## EEF2 (Tr-type G domain-containing protein), Cavia porcellus

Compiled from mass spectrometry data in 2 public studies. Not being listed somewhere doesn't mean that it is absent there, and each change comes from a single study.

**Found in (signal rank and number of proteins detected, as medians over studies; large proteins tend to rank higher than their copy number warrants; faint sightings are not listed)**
choroid — #42 of 6700 (1 study)
sclera — #44 of 6100 (1 study)
retina — #61 of 6600 (1 study)
cochlea — #79 of 1300 (1 study)